Equus caballus LYR motif containing 4 (LYRM4) [A0A9L0QX90]

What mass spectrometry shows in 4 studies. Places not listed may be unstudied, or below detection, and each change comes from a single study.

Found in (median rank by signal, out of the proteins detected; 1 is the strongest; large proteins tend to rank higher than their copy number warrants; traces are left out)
  left ventricle; no. 880 of 3600 (2 studies, 560 to 1200)
  right atrium; no. 990 of 3900 (2 studies, 660 to 1300)
  left atrium; no. 1000 of 3100 (3 studies, 690 to 1300)
  right ventricle; no. 1300 of 4600 (1 study)

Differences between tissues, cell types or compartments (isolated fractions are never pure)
  deep digital flexor tendon vs common digital extensor tendon — Equus caballus — 1.7-fold higher (n=19)